**RTNLB3, Reticulon-like protein B3 in Arabidopsis thaliana**

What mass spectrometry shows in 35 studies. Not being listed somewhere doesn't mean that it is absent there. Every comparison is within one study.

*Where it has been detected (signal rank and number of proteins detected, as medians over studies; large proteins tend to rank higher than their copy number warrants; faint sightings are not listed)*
mature pollen | rank 560 of 3700 (1 study)
root | rank 720 of 5700 (6 studies, 270 to 1800)
shoot | rank 1400 of 4400 (5 studies, 840 to 2400)
cultured cells | rank 1400 of 5100 (2 studies, 890 to 2000)
rosette | rank 1500 of 4600 (2 studies, 1200 to 1800)
seed | rank 2000 of 7800 (1 study)
whole plant | rank 1800 of 4800 (4 studies, 800 to 2700)
leaf | rank 1700 of 3100 (3 studies, 1500 to 2100)
seedling | rank 2000 of 4200 (8 studies, middle half 1400 to 2900)
cell suspension culture | rank 2900 of 4800 (1 study)

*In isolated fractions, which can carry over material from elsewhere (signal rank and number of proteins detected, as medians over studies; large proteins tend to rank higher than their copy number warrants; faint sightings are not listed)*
cultured cells, clathrin-coated vesicles | rank 410 of 3400 (1 study)

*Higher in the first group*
6-day-old Arabidopsis thaliana Col-0 seedlings | lincomycin vs untreated, in Col-0 | 3.3-fold (n=3)
6-day-old Arabidopsis thaliana gun1-102 mutant seedlings | lincomycin vs untreated, in gun1-102 mutant | 5.3-fold (n=3)
shoots of 14-day-old Arabidopsis thaliana seedlings grown on MS Gelzan plates | proUBQ10::sfGFP-MfnG (OMY-producing) vs wild type | 2-fold (n=3)

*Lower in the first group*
Arabidopsis thaliana Col-0 plants | carbon starvation vs control with carbon | 1.7-fold (n=4)
Arabidopsis thaliana plants | nitrogen starvation vs control with nitrogen, in atg7 knockout | 1.9-fold (n=4)

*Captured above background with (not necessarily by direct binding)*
anti-GFP pull-downs from leaves of adult Arabidopsis thaliana plants inoculated with Pseudomonas syringae pv. tomato DC3000 hrcC- | YFP-RH3 pull-down vs untransformed control, Pst DC3000 hrcC- inoculated | quantified only in RH3 hrcC- (n=3)
anti-GFP pull-downs from three-week-old Arabidopsis thaliana plants | SWP73B-YFP pull-down vs YFP-only control | 2.3-fold (n=6)
streptavidin pull-downs from 10-day-old Arabidopsis thaliana seedlings | ACINUS-TurboID vs TurboID-YFP control | quantified only in ACINUS-TurboID (n=3)
streptavidin pull-downs from biotin-treated Arabidopsis thaliana seedlings expressing TurboID fusions | RSB-TurboID pull-down vs YFP-TurboID control | quantified only in RSB-TD (n=3)
streptavidin pull-downs from 7-day-old Arabidopsis thaliana seedlings expressing TurboID-Venus-ROP6 vs streptavidin pull-downs from 7-day-old Arabidopsis thaliana seedlings expressing TurboID-YFP | TurboID-ROP6 pull-down vs TurboID-YFP alone, both IAA-treated | 2.5-fold (n=3)

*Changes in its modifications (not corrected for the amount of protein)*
K14 ubiquitination (K-ε-GG) (Q9SH59): 10-day-old Arabidopsis thaliana seedlings | dexamethasone (10 µM, 6 h, VND7 induction) vs mock, in VND7-VP16-GR line | 2.2-fold higher (n=4)
S29 and/or S30 phosphorylation (Q9SH59): Arabidopsis thaliana suspension cell cultures | phosphate vs phosphate-starved | 11-fold lower (n=4)